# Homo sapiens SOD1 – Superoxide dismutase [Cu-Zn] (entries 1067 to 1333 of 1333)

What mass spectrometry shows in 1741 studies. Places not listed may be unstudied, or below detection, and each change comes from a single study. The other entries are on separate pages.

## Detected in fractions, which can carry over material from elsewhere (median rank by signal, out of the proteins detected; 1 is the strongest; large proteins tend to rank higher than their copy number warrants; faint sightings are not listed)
* HL-60 cells, nucleus  #360 of 1900 (1 study)
* SUIT-2 cells, culture medium  #360 of 1900 (1 study)
* skin, cellular extract  #320 of 1500 (1 study)
* MDA-MB-231 cells, culture medium  #450 of 2800 (2 studies, 330 to 580)
* Brodmann area 39 cortex, sarkosyl-insoluble fraction  #300 of 1200 (1 study)
* Caco-2 cells, culture medium  #400 of 2100 (2 studies, 300 to 510)
* lung, soluble fraction  #420 of 2300 (1 study)
* SW480 cells, extracellular vesicles  #360 of 1600 (2 studies, 170 to 550)
* ascites, extracellular vesicles  #490 of 2900 (1 study)
* MDA-MB-231 cells, extracellular vesicles  #390 of 1800 (4 studies, 260 to 570)
* HEK293 cells, soluble fraction  #600 of 4300 (1 study)
* induced pluripotent stem cells, mitochondria-enriched membranes  #530 of 3300 (1 study)
* HUVEC, culture medium  #510 of 3100 (1 study)
* HEK293 cells, mitochondria  #490 of 2900 (5 studies, 320 to 890)
* AGS cells, extracellular vesicles (Homo sapiens with Helicobacter pylori)  #370 of 1600 (1 study)
* MDA-MB-231 cells, cytosol  #610 of 4200 (1 study)
* blood plasma, depleted of abundant proteins  #310 of 1100 (3 studies, 130 to 470)
* HCT116 cells, nucleus  #560 of 3500 (1 study)
* Kelly cells, plasma membrane  #560 of 3400 (1 study)
* U2OS cells, mitochondria-enriched membranes  #610 of 3900 (1 study)
* MOLM-13 cells, mitochondria  #460 of 2100 (1 study)
* HEK293T cells, extracellular vesicles  #460 of 2100 (3 studies, 350 to 470)
* Jurkat cells, SMA-resistant membranes  #400 of 1500 (1 study)
* SK-N-AS cells, plasma membrane  #690 of 4400 (1 study)
* HCT116 cells, cytoplasm  #580 of 3000 (2 studies)
* MDA-MB-468 cells, culture medium  #530 of 2400 (1 study)
* BLaER1 cells, chromatin  #750 of 4800 (1 study)
* BxPC-3 cells, culture medium  #590 of 2600 (1 study)
* C91/PL cells, virions (Homo sapiens with Human T-lymphotropic virus 1)  #530 of 2100 (1 study)
* MOLM-14 cells, extracellular vesicles  #630 of 2800 (1 study)
* MDA-MB-231 cells, sheddome supernatant  #540 of 2100 (1 study)
* kidney organoids, extracellular matrix  #710 of 3500 (1 study)
* DOK cells, migrasomes  #580 of 2300 (1 study)
* AC16 cells, extracellular vesicles  #560 of 2000 (1 study)
* LNCaP cells, extracellular vesicles  #770 of 3800 (1 study)
* HEK293 cells, nucleoplasm  #800 of 4000 (1 study)
* HCT116 cells, extracellular vesicles  #540 of 1800 (1 study)
* PANC-1 cells, extracellular vesicles  #660 of 2500 (1 study)
* HEK293T cells, lysosomes  #690 of 2700 (1 study)
* trophectoderm stem cells, extracellular vesicles  #630 of 2300 (1 study)
* K562 cells, mitochondria soluble fraction  #630 of 2200 (1 study)
* K562 cells, mitochondria insoluble fraction  #690 of 2700 (1 study)
* retinal pigment epithelium, mitochondria-enriched fraction  #860 of 4100 (1 study)
* amniotic fluid, extracellular vesicles  #780 of 3400 (2 studies, 420 to 1100)
* ARPE-19 cells, early endosomes  #700 of 2600 (1 study)
* HEK293 cells, polysome fractions 9-10  #840 of 2900 (1 study)
* angular gyrus, sarkosyl-insoluble fraction  #1400 of 7500 (1 study)
* BEAS-2B cells, cytoplasm  #1100 of 3800 (1 study)
* naive pluripotent stem cells, chromatin  #1400 of 5600 (1 study)
* 16HBE14o- cells, microvesicles (Homo sapiens with Mycobacteroides abscessus)  #1300 of 4500 (1 study)
* Huh7 cells, cytoplasm  #1500 of 5700 (1 study)
* cerebral cortex, microvessels  #1600 of 6100 (1 study)

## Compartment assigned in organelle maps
* cytosol  U2OS cells, Flp-In 293 cells, HEK293 cells, SGBS adipocytes, SGBS preadipocytes, THP-1 cells, iNeurons, HaCaT cells

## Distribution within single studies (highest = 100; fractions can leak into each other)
* haematopoietic and lymphoid cancer cell lines 100, kidney cancer cell lines 54, breast cancer cell lines 54, skin cancer cell lines 48, down to upper aerodigestive tract cancer cell lines 26
* HCC1569 cells 100, HCC1187 cells 53, MCF7 cells 50, HCC1954 cells 49, down to BT-549 cells 40
* HCC1419 cells 100, MDA-MB-157 cells 98, BT-20 cells 81, HCC38 cells 79, down to CAL-51 cells 55
* hepatocytes 100, Kupffer cells 12, hepatic stellate cells 5, liver sinusoidal endothelial cells 5
* UT-7 cells 100, Kasumi-1 cells 89, KG-1a cells 82, RS4;11 cells 75, down to MM6 cells 23
* SK-MEL-1 cells 100, SK-MEL-3 cells 51, G-361 cells 36, A375 cells 32, down to RPMI-7951 cells 23
* MN-60 cells 100, COG-LL-394h cells 92, NALM-16 cells 90, MHH-CALL-2 cells 89, down to KOPN-8 cells 46
* TT cells 100, COR-L24 cells 86, KYSE-270 cells 46, SU.86.86 cells 25
* U2OS cells 100, HEK293T cells 66, HCT116 cells 50, RPE1 cells 35
* PLC/PRF/5 cells 100, HuH-1 cells 88, HepG2 cells 83, HLE cells 71, down to Hep3B cells 32
* K562 cells 100, Jurkat cells 72, NCI-H2030 cells 68, MCF7 cells 61, down to SK-MEL-147 cells 35
* U266 cells extracellular vesicles 100, MM.1S cells extracellular vesicles 43, H929 cells extracellular vesicles 17
* colorectal cancer cell lines culture medium 100, lung cancer cell lines culture medium 67, pancreatic cancer cell lines culture medium 63, cancer-associated fibroblasts culture medium 53
* SW1990 cells 100, AsPC-1 cells 47, MIA PaCa-2 cells 46, Panc 10.05 cells 12, down to PANC-1 cells 10
* PH5CM-LTb1 cells 100, PLC/PRF/5 cells 86, HuH-1 cells 76, HepG2 cells 71, down to Hep3B cells 28
* GIN8 cells membranes 100, GIN28 cells membranes 71, GIN31 cells membranes 35, astrocytes membranes 26
* SK-OV-3 cells 100, KURAMOCHI cells 91, CaOV3 cells 87, NIH:OVCAR-3 cells 71, down to ES-2 cells 40
* red blood cells 100, reticulocytes 40, bone marrow reticulocytes 10
* red blood cells 100, dermal interstitial fluid 7, blood plasma 7
* fractions of aorta: whole extract 100, anion exchange early peak 14, anion exchange late peak 10
* fractions of aorta: whole extract 100, heparin cation exchange peak 3, anion exchange late peak 3
* fractions of MDA-MB-231 cells: large extracellular vesicles 100, motile vesicles 96, blebbisomes 76, small extracellular vesicles 32

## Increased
* gemcitabine (20 nM, 24 h) vs untreated [human A375 melanoma cells]: 1.9x (n=3)
* vemurafenib (24 h) vs untreated [human A375 melanoma cells]: 1.7x (n=3)
* PR8 virus with NS1 F103/M106 infection vs mock [human A549 cells]: 1.8x (n=6)
* 24 h after induction vs uninduced, both DMSO vehicle [chromatin fraction of human BLaER1 cells]: 1.9x (n=3)
* activated platelet-rich plasma vs platelet-poor plasma [blood plasma fractions of elderly patients after depletion of abundant proteins]: 11x (n=32)
* SARS-CoV-2 infection (24 h) vs mock [human Calu-3 cells]: 2.7x (n=3)
* TWS119 (7 µmol/L) vs DMSO [chronically stimulated human primary CD8+ T cells expanded in culture]: 1.6x (n=3)
* day 120 vs day 0 of differentiation [human cerebral organoids derived from stem cells]: 1.8x (n=4)
* doxycycline-induced EWSR1-FLI1 knockdown vs untreated [human CHLA-10 Ewing sarcoma cells with doxycycline-inducible EWSR1-FLI1 shRNA]: 2.2x (n=3)
* inflamed Crohn's disease vs non-IBD control [colon mucosa from surgical resections of humans]: 2.3x (n=8)
* differentiated cells vs stem cells [differentiated epithelial cells of human colon organoids grown in vitro vs stem cells of human colon organoids grown in vitro]: 1.5x (n=3)
* cortical organoids (IDMA medium) vs undifferentiated iPSCs [10-week cortical organoids differentiated from human induced pluripotent stem cells vs human induced pluripotent stem cells (UCLiOO017-A-1 line)]: 2x (n=3)
* cortical organoids (BrainPhys medium) vs undifferentiated iPSCs [10-week cortical organoids differentiated from human induced pluripotent stem cells vs human induced pluripotent stem cells (UCLiOO017-A-1 line)]: 1.6x (n=3)
* covalent PIN1 inhibitor CL41 vs DMSO [cultured human cells]: 2.2x (n=2)
* covalent PIN1 inhibitor CL71 vs DMSO [cultured human cells]: 2x (n=2)
* covalent PIN1 inhibitor CL74 vs DMSO [cultured human cells]: 1.8x (n=2)
* Torin vs DMSO [cultured human cells (FamC set)]: 1.3x (n=4)
* 30 days of differentiation vs undifferentiated stem cells [human neocortex-derived neuroepithelial stem cell cultures]: 2.3x (n=3)
* 60 days of differentiation vs undifferentiated stem cells [human neocortex-derived neuroepithelial stem cell cultures]: 2.4x (n=3)
* 90 days of differentiation vs undifferentiated stem cells [human neocortex-derived neuroepithelial stem cell cultures]: 2.2x (n=3)
* 120 days of differentiation vs undifferentiated stem cells [human neocortex-derived neuroepithelial stem cell cultures]: 2.6x (n=2)
* orthochromatic stage vs polychromatophilic stage [FACS-sorted erythroid cells from in vitro differentiation of human CD34+ hematopoietic stem and progenitor cells]: 1.6x (n=4)
* 5 µM FRB56 vs untreated [patient-derived GNS166 glioma stem cells cultured as adherent neural stem cell cultures]: 1.6x (n=4)
* gefitinib-resistant HCC827/GR vs parental HCC827 [human HCC827 lung adenocarcinoma cells]: 1.8x (n=3)
* TGFB1 (10 ng/mL, 48 h) vs untreated [human HCCLM3 hepatocellular carcinoma cells]: 2x (n=3)
* CSC-enriched spheroids in serum-free 3D culture vs adherent parental cells in serum-containing medium [human HCT116 colorectal cancer cells]: 2.4x (n=3)
* Tim8b knockout vs wild type, both untreated [human HEK293 cells]: 1.7x (n=3)
* TSPAN2 overexpression vs CD63 overexpression [extracellular vesicles from human HEK-293T cells]: 1.9x (n=3)
* day 20 of HC3X differentiation vs day 0 undifferentiated [human induced pluripotent stem cells undergoing hepatogenic differentiation]: 1.8x (n=4)
* PSTK knockout vs wild type [human HT-1080 cells]: 1.8x (n=5)
* PSTK knockout vs wild type, both treated with BSO [human HT-1080 cells]: 1.9x (n=5)
* ionizing radiation-induced senescence vs proliferating cells [human hTERT RPE-1 retinal pigment epithelial cells]: 1.6x (n=4)
* induced hepatocytes vs iPSCs, both control [induced hepatocytes differentiated from human iPSCs in culture vs human induced pluripotent stem cells]: 1.5x (n=5)
* differentiation time point 10 vs time point 1 [human iPSC-derived NGN2-induced glutamatergic neurons]: 2.2x (n=2)
* ATG12 knockout vs wild type [day-12 induced neurons derived from human H9 embryonic stem cells]: 1.4x (n=4)
* 9 days of differentiation vs undifferentiated iPSCs [human iPSC-derived NGN2-induced glial-free excitatory neurons (igNeurons) differentiated from iPSCs]: 1.6x (n=3)
* day 40 neurons vs undifferentiated iPSCs [human iPSC-derived NGN2-induced glial-free excitatory neurons (igNeurons) differentiated from iPSCs]: 2.3x (n=3)
* penta ER-phagy receptor knockout vs wild type [human H9 embryonic stem cell-derived induced neurons at day 20 of differentiation]: 1.5x (n=4)
* day 7 of neuronal induction vs undifferentiated iPSCs [human iPSC-derived cells carrying doxycycline-inducible NGN2, cultured feeder-free]: 1.7x (n=3)
* day 14 of neuronal induction vs undifferentiated iPSCs [human iPSC-derived cells carrying doxycycline-inducible NGN2, cultured feeder-free]: 1.6x (n=3)
* pro-fibrotic conditions (no bFGF, higher seeding density) vs control (bFGF) [decellularized extracellular matrix deposited by iPSC-derived cardiac fibroblasts]: 2.9x (n=3)
* RNF19B activation vs non-targeting control, both after CTL019 CAR-T cells [human JeKo-1 mantle cell lymphoma cells with CRISPR activation]: 1.6x (n=3)
* day 34 vs day 22 of differentiation [kidney organoids differentiated from human induced pluripotent stem cells]: 1.9x (n=3)
* 100 nM JWJ-378 (2 h) vs DMSO [human KM-12 colorectal cancer cells]: 2.2x (n=3)
* aortic valve stenosis vs mitral valve regurgitation [left ventricular myocardial tissue of human adults]: 1.6x (n=17)
* co-culture with neural progenitor cells vs spheroids alone [human MCF-7 breast cancer cells FACS-sorted from 3D spheroids]: 11x (n=4)
* STARD7 shRNA knockdown vs control shRNA [human MCF7 breast cancer cells]: 2.1x (n=3)
* palbociclib (7 days) vs DMSO, in serum-containing medium [human MDA-MB-231 breast cancer cells]: 1.3x (n=2)
* palbociclib (7 days) vs DMSO, serum-free medium for the last 24 h [human MDA-MB-231 breast cancer cells]: 1.3x (n=3)
* palbociclib (7 days) vs DMSO [serum-free culture medium of human MDA-MB-231 breast cancer cells]: 2.1x (n=3)
* wild-type CXCR4 overexpression vs control [human MDA-MB-231 breast cancer cells]: 1.7x (n=3)
* IGF1 supplementation vs none, day 8 of differentiation [primary human myotubes differentiated in culture from skeletal muscle myoblasts in serum-free medium]: 2x (n=4)
* 3D neurosphere culture vs 2D monolayer culture [iPSC-derived neural stem cells from human donors]: 1.5x (n=5)
* day 21 neural stem cells vs day 0 iPSCs [3D neural stem cell spheroids derived from human SBAD2 iPSCs by neural induction vs human SBAD2 induced pluripotent stem cells]: 2.1x (n=5)
* doxycycline-induced CDS2 knockout vs DMSO vehicle [human OMM2.5 uveal melanoma cells expressing Cas9 with a doxycycline-inducible CDS2 sgRNA]: 1.8x (n=3)
* 3 nM carfilzomib (16 h) vs DMSO [human OPM2 multiple myeloma cells]: 1.4x (n=3)
* diclofenac (6 h) vs untreated [primary human hepatocytes in culture]: 1.6x (n=3)
* olaparib plus abiraterone (24 h) vs untreated [patient-derived organoids from metastatic prostate cancer (line B110L)]: 1.9x (n=2)
* erythrocytes vs circulating reticulocytes [human erythrocytes isolated from peripheral blood vs human circulating reticulocytes isolated from peripheral blood]: 2.5x (n=4)
* day 8 vs day 0 of neuronal induction, 2D culture [human ReNcell neural stem cells differentiated into neurons]: 1.5x (n=2)
* day 18 vs day 0 of neuronal induction, 2D culture [human ReNcell neural stem cells differentiated into neurons]: 1.4x (n=2)
* FLCN knockout vs FLCN wild-type [human RPTEC/TERT1 renal proximal tubular epithelial cells]: 1.6x (n=3)
* differentiated vs undifferentiated, wild type [human SH-SY5Y neuroblastoma cells]: 5.9x (n=3)
* abrocitinib 4 weeks vs before treatment, lesional skin [skin tape strips from adults with moderate-to-severe atopic dermatitis, abrocitinib arm]: 2.4x (n=11)
* postoperative leakage vs no leakage, day 1 after surgery [postoperative abdominal drain fluid from patients after pancreatic surgery]: 2.9x (n=14)
* postoperative leakage vs no leakage, day 3 after surgery [postoperative abdominal drain fluid from patients after pancreatic surgery]: 1.8x (n=14)
* hypoxia vs normoxia, both at pH 6.4 [human SW1222 colorectal cancer cells]: 1.5x (n=3)
* early-onset Alzheimer's disease vs age-matched cognitively unimpaired younger controls [post-mortem middle temporal lobe grey matter from human donors]: 3.6x (n=11)
* DYRK1A inhibitor SM13797 (12 h) vs DMSO [human THP-1 cells]: 1.5x (n=3)
* DYRK1A inhibitor SM13797 (24 h) vs DMSO [human THP-1 cells]: 1.7x (n=3)
* CKD stage 3 vs healthy controls [urine of adult people]: 2.4x (n=6)
* CKD stage 5 vs healthy controls [urine of adult people]: 3.2x (n=6)
* CKD stage 5 vs CKD stage 1 [urine of adult people]: 4x (n=9)
* recipients 4 weeks after transplantation vs donors before transplantation [urine of people in living kidney transplantation]: 4.2x (n=23)
* reconditioning with whole blood vs decellularized [tissue-engineered human veins]: 4.8x (n=15)

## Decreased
* PeS-9 (4 µM, 4 h) vs DMSO vehicle [human 22Rv1 prostate cancer cells]: 1.5x (n=3)
* severe calcific aortic stenosis vs non-stenotic controls [aortic valve tissue from human patients]: 2.7x (n=9)
* EBV infection (2 days) vs uninfected [primary B cells isolated from human peripheral blood and cultured]: 1.6x (n=3)
* EBV infection (4 days) vs uninfected [primary B cells isolated from human peripheral blood and cultured]: 2.2x (n=3)
* EBV infection (7 days) vs uninfected [primary B cells isolated from human peripheral blood and cultured]: 2.2x (n=3)
* EBV infection (14 days) vs uninfected [primary B cells isolated from human peripheral blood and cultured]: 2.1x (n=3)
* EBV infection (28 days) vs uninfected [primary B cells isolated from human peripheral blood and cultured]: 2.3x (n=3)
* bone marrow (immature) reticulocytes vs circulating reticulocytes [human bone marrow reticulocytes vs human circulating reticulocytes isolated from peripheral blood]: 4.3x (n=4)
* triple-negative breast tumor vs matched adjacent non-tumor tissue [surgically resected breast tissue from patients with triple-negative breast cancer]: 1.6x (n=9)
* development group (neonates and infants) vs children and adults [brain microvessels isolated from post-mortem human cortex]: 4.9x (n=10)
* 48 h after BCR stimulation vs before stimulation [primary chronic lymphocytic leukemia B cells from peripheral blood of patients, cultured ex vivo]: 1.5x (n=6)
* 96 h after BCR stimulation vs before stimulation [primary chronic lymphocytic leukemia B cells from peripheral blood of patients, cultured ex vivo]: 1.9x (n=6)
* rosiglitazone vs solvent control [adipocytes differentiated in culture from stromal vascular fraction cells of human subcutaneous adipose tissue]: 2.9x (n=7)
* toxic epidermal necrolysis vs healthy skin [pan-cytokeratin-positive keratinocytes laser-microdissected from FFPE skin biopsies of people]: 1.9x (n=5)
* GTPBP8 knockout vs wild type [mitochondria isolated from human HEK293 cells]: 1.6x (n=3)
* cPDS vs untreated [human HEK293T cells]: 1.7x (n=5)
* MG132 vs DMSO in cysteine-free medium [human HEK293T cells]: 2x (n=4)
* serum-free substitute vs fetal bovine serum at seeding, 1 week culture [3D spheroids of primary human hepatocytes]: 1.6x (n=4)
* HCMV infection (72 h) vs mock, in wild-type cells [human HFF-1 foreskin fibroblasts]: 1.5x (n=4)
* MG132 (from 2 h after infection) vs no MG132, in vaccinia virus infection at 12 h [human HFFF-TERT fibroblasts]: 1.5x (n=3)
* Torin vs untreated, in quintuple ER-phagy receptor knockout [day-12 induced neurons derived from human H9 embryonic stem cells]: 1.4x (n=3)
* aneurysm tissue without thrombus vs control aorta [infrarenal abdominal aorta tissue from human adults]: 2.1x (n=5)
* lesional vs non-lesional skin of psoriasis patients [laser-microdissected inner epidermis (excluding stratum corneum) of human skin biopsies]: 1.9x (n=8)
* lesional psoriasis skin vs healthy control skin [laser-microdissected inner epidermis (excluding stratum corneum) of human skin biopsies]: 2.1x (n=8)
* passage 0 vs day 17 of differentiation [human induced pluripotent stem cells differentiated into keratinocytes in culture]: 1.6x (n=5)
* day 7 of neuronal differentiation vs undifferentiated iPSCs [human KOLF2.1J iPSCs differentiated into neurons in culture]: 1.5x (n=5)
* day 5 vs day 0 of doxycycline-induced NGN3 differentiation [human NGN3-inducible iPSC-derived neurons (NGN3m line) differentiated in culture]: 1.5x (n=3)
* day 5 vs day 3 of doxycycline-induced NGN3 differentiation [human NGN3-inducible iPSC-derived neurons (NGN3m line) differentiated in culture]: 2.4x (n=3)
* H1N1 (MOI 5, 5 days) vs mock infection [human iPSC-derived (KOLF2.1J) neurons differentiated for 21 days]: 2.7x (n=3)
* HSV-1 (MOI 1, 5 days) vs mock infection [human iPSC-derived (KOLF2.1J) neurons differentiated for 21 days]: 2.1x (n=3)
* day 7 of differentiation vs day 0 iPSCs [human Ff-I01 iPSCs differentiated into hepatocyte-like cells in 2D culture]: 1.6x (n=3)
* day 9 of differentiation vs day 0 iPSCs [human Ff-I01 iPSCs differentiated into hepatocyte-like cells in 2D culture]: 1.7x (n=3)
* day 11 of differentiation vs day 0 iPSCs [human Ff-I01 iPSCs differentiated into hepatocyte-like cells in 2D culture]: 1.8x (n=3)
* day 13 of differentiation vs day 0 iPSCs [human Ff-I01 iPSCs differentiated into hepatocyte-like cells in 2D culture]: 2.4x (n=3)
* chronic BRAF-inhibitor resistant vs parental, both DMSO-treated [human K029A melanoma cells]: 1.5x (n=3)
* ATP6V1E1 knockdown vs non-targeting control [lysosomes isolated by Lyso-IP from human K562 CRISPRi cells (total lysosomal extract)]: 1.5x (n=3)
* chromophobe renal cell carcinoma tumour vs adjacent healthy kidney tissue [adjacent non-tumour kidney tissue from patients with chromophobe renal cell carcinoma]: 2.4x (n=10)
* diabetic kidney disease vs non-diseased kidney [formalin-fixed paraffin-embedded kidney explant tissue from humans]: 1.8x (n=5)
* hepatocellular carcinoma tumor vs adjacent non-tumor tissue [liver tissue from patients with hepatocellular carcinoma]: 2.5x (n=124)
* hepatocellular carcinoma tumor vs matched adjacent non-tumor tissue [liver tissue of hepatocellular carcinoma patients]: 1.8x (n=8)
* lymphocyte-rich hepatocellular carcinoma vs adjacent normal tissue [formalin-fixed paraffin-embedded liver tissue from patients with hepatocellular carcinoma]: 2.1x (n=13)
* severe alcohol-related hepatitis vs healthy liver [RIPA-soluble protein fraction of human liver tissue]: 2.6x (n=11)
* alcohol-related cirrhosis vs healthy liver [RIPA-soluble protein fraction of human liver tissue]: 1.6x (n=11)
* severe alcohol-related hepatitis vs alcohol-related cirrhosis [RIPA-soluble protein fraction of human liver tissue]: 1.5x (n=12)
* severe alcohol-related hepatitis vs healthy liver [RIPA-insoluble protein fraction of human liver tissue]: 3.3x (n=11)
* fibrotic uninvolved airways vs non-fibrotic control airways [airway cells laser-microdissected from human lung tissue sections]: 2.3x (n=6)
* fibrotic honeycomb airways vs non-fibrotic control airways [airway cells laser-microdissected from human lung tissue sections]: 2.6x (n=6)
* TGF-β1 (10 days) vs untreated [human MCF10A cells]: 1.3x (n=2)
* co-culture with MDA-MB-231 cells (24 h, Transwell) vs culture alone [human MCF7 breast cancer cells]: 1.3x (n=3)
* PRLX-93936 (500 nM, 10 h) vs DMSO [human PANC-1 pancreatic cancer cells]: 1.6x (n=3)
* 5 uM brequinar (24 h) vs DMSO [human PaTu-8902 pancreatic cancer cells]: 1.3x (n=3)
* 5 uM brequinar (24 h) vs DMSO [human PaTu-8988T pancreatic cancer cells]: 1.3x (n=3)
* 48 h after enzymatic dissociation vs undissociated monolayer [human induced pluripotent stem cell-derived retinal pigment epithelium monolayers]: 1.8x (n=3)
* 2 days after wounding vs 1 day after wounding [full-thickness skin biopsies from leg wounds of healthy older adults]: 2.1x (n=14)
* 7 days after wounding vs 1 day after wounding [full-thickness skin biopsies from leg wounds of healthy older adults]: 3x (n=14)
* PRDX6 knockout vs wild type [human SNU475 hepatocarcinoma cells]: 1.6x (n=4)
* EZH2 inhibitor vs DMSO [human SU-DHL-6 diffuse large B cell lymphoma cells]: 2x (n=4)
* SW620 vs SW480 cells [human SW620 colorectal adenocarcinoma cells vs human SW480 colorectal adenocarcinoma cells]: 1.7x (n=3)
* Sertoli cell only syndrome vs obstructive azoospermia with normal spermatogenesis [formalin-fixed paraffin-embedded testis biopsies from men with azoospermia]: 1.6x (n=9)
* squamous cell carcinoma vs basal cell carcinoma [tumour interstitial fluid from human skin tumour biopsies]: 1.6x (n=7)
* April vs December sampling [0.2 µm-filtered soluble fraction of 24-h composite wastewater from the inlets of 10 wastewater treatment plants in Catalonia]: 4x (n=10)

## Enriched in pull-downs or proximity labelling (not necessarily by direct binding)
* HA lysosome IP vs FLAG control IP, both mepazine-treated [lysosome immunoprecipitates (LysoIP, HA-tagged) from patient-derived glioblastoma stem-like cells vs FLAG-tag control immunoprecipitates from patient-derived glioblastoma stem-like cells]: 2.6x (n=4)
* RNase H digestion of full-length 45S rRNA vs no RNase H [UV-crosslinked human HCT116 cells, RNA-crosslinked proteins released by targeted RNase H digestion]: 2.6x (n=4)
* 10 uM Rabazi probe vs 10 uM rabeprazole without azide [probe-labelling pull-downs from human HEK293 MSR cells]: 3.2x (n=3)
* TMEM192-3xHA vs TMEM192-2xFLAG IP, in TECPR2 mutant cells [lysosome immunoprecipitations from human 293T cells expressing tagged TMEM192]: 29x (n=4)
* APEX2-HspB2 with equimolar HspB3 vs APEX2-NLS control [streptavidin pull-downs of biotinylated proteins from human HEK293T cells]: 2.3x (n=2)
* EGFP-SEPT6-4KR with RID-WT pull-down vs empty vector control [anti-EGFP pull-downs from human HEK293T cells]: quantified only in SEPT6-4KR + RID-WT (n=3)
* 3D spheres enriched for cancer stem cells vs adherent 2D culture [primary high-grade serous ovarian cancer cells derived from patient ascites and cultured ex vivo]: 2x (n=10)

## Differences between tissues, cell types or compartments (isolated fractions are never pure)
* late vs early endosomes, infected without amphotericin B [Homo sapiens A549 cells]: 6.8x higher (n=3)
* anion exchange late peak vs protein extract [guanidine-HCl extracts of thoracic aortic aneurysm tissue from patients]: 9.9x lower (n=3)
* anion exchange early peak vs protein extract [guanidine-HCl extracts of thoracic aortic aneurysm tissue from patients]: 7.3x lower (n=3)
* heparin cation exchange peak vs protein extract [guanidine-HCl extracts of thoracic aortic aneurysm tissue from patients]: 29x lower (n=4)
* extracellular vesicles vs neat plasma [Homo sapiens blood plasma]: quantified only in plasma EVs (n=2, technical repeats)
* density fraction 4 (endo-lysosomal-enriched EVs) vs fraction 1 (plasma membrane-enriched EVs) [extracellular vesicles isolated by density gradient from postmortem brain tissue of individuals with Alzheimer's disease]: 2.6x lower (n=8)
* density fraction 7 (mitochondria-enriched EVs) vs fraction 4 (endo-lysosomal-enriched EVs) [extracellular vesicles isolated by density gradient from postmortem brain tissue of individuals with Alzheimer's disease]: 1.9x lower (n=8)
* density fraction 8 vs fraction 1 [extracellular vesicles isolated by density gradient from postmortem brain tissue of individuals with Alzheimer's disease]: 6.6x lower (n=5)
* milk fat globule membrane fraction vs intact milk fat globules [washed milk fat globules from human breast milk]: 5.4x higher (n=12)
* CAF secretome vs colorectal cancer cell secretome [Homo sapiens culture medium]: 1.7x lower (n=9)
* P3 vs P2 subpopulation [small extracellular vesicles from human cardiac progenitor cell cultures, SEC-separated]: quantified only in P3 smallest (n=4)
* nucleus vs cytosol, resting cells [Homo sapiens CD4+ T cells]: 5.3x lower (n=3)
* membrane/organelle fraction vs cytosol, resting cells [Homo sapiens CD4+ T cells]: 3.4x lower (n=3)
* CD8+ T cells vs B cells [Homo sapiens]: 1.7x higher (n=4)
* isolated cerebral vessels vs bulk cortical tissue [cortical brain tissue of healthy adult humans]: 8.8x lower (n=4)
* extracellular vesicles vs input CSF [Homo sapiens cerebrospinal fluid]: 6.3x lower (n=2, technical repeats)
* nucleus vs cytoplasm in mock-infected cells [Homo sapiens cultured cells]: 17x lower (n=4)
* supermeres vs extracellular vesicle pellet, 2D culture [conditioned medium of human DiFi colorectal cancer cells]: quantified only in Supermere 2D (n=3)
* supermeres vs extracellular vesicle pellet, 3D culture [conditioned medium of human DiFi colorectal cancer cells]: 9.6x higher (n=3)
* epithelium overlying fibroblastic foci vs IPF alveoli [laser-capture microdissected formalin-fixed lung tissue from humans]: 2.3x lower (n=11)
* fibroblastic foci vs IPF alveoli [laser-capture microdissected formalin-fixed lung tissue from humans]: 1.8x higher (n=12)
* foreskin fibroblasts vs H9 embryonic stem cells [Homo sapiens]: 1.4x lower (n=3)
* foreskin fibroblasts vs HS980 embryonic stem cells [Homo sapiens]: 1.4x lower (n=3)
* nuclear vs cytoplasmic fraction, mock-infected [Homo sapiens foreskin fibroblasts]: 17x lower (n=3)
* nuclear fraction vs cytoplasmic fraction [Homo sapiens HEK293F cells]: 24x lower (n=4)
* microsomes vs cell lysate [human HEK293T cells expressing cleavable epitope-tagged REEP5]: 1.4x lower (n=3)
* hepatic stellate cells vs hepatocytes [Homo sapiens]: 12x lower (n=3)
* hiPS cells vs HEK293 cells, both carrying inducible KRAB-dCas9 [Homo sapiens]: 2.1x lower (n=3)
* KURAMOCHI vs OVSAHO cells [Homo sapiens]: 1.6x higher (n=6)
* liver sinusoidal endothelial cells vs hepatocytes [Homo sapiens]: 18x lower (n=3)
* blood vessels vs alveoli [laser-microdissected formalin-fixed paraffin-embedded lung sections from people with idiopathic pulmonary fibrosis]: 2.5x higher (n=3)
* MCF-7 vs HEK293 cells [Homo sapiens]: 1.9x lower (n=3)
* MoVes vs small EVs [extracellular vesicles from human MDA-MB-231 breast cancer cells]: 3.1x higher (n=3)
* MDA-MB-453 exosomes vs MCF7 exosomes [Homo sapiens extracellular vesicles]: 3.7x higher (n=4)
* monocytes vs CD8+ T cells [Homo sapiens]: 4.5x lower (n=4)
* extracellular vesicle fraction vs soluble factor fraction [serum-free conditioned medium of human MRC5 lung fibroblasts]: 26x higher (n=5)
* nucleus vs whole cell input [human neural stem cells]: 2.7x lower (n=4)
* nucleus vs cytosol [human neural stem cells]: 2.8x lower (n=4)
* PC3 vs 22RV1 cells, both vehicle controls in full medium [Homo sapiens]: 2x lower (n=2)
* red blood cells vs dermal interstitial fluid [Homo sapiens]: 7.7x higher (n=5)
* RKO cells vs iPSCs [Homo sapiens]: 1.6x higher (n=3)
* small extracellular vesicles vs cell lysate [human SW480 colorectal cancer cells]: 1.7x higher (n=3)
* large extracellular vesicles vs cell lysate [human SW480 colorectal cancer cells]: 2.1x higher (n=3)
* small extracellular vesicles vs cell lysate [human SW620 colorectal cancer cells]: 2x higher (n=3)
* large extracellular vesicles vs cell lysate [human SW620 colorectal cancer cells]: 2.6x higher (n=3)
* fibroblast-like synoviocytes vs mesenchymal stromal cells [Homo sapiens]: 1.9x higher (n=5)
* whole adipose tissue vs stromal vascular fraction [Homo sapiens]: 1.7x higher (n=7)

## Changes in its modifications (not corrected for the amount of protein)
* K123 ubiquitylation (GlyGly on lysine) (P00441): atrial fibrillation vs sinus rhythm [left atrial appendage tissue of patients undergoing cardiac valve surgery]: 1.6x lower (n=3)
* S108 phosphorylation (P00441): 10% serum (10 min) vs untreated [human cardiac myocytes (HCM) in culture]: 1.7x lower (n=4)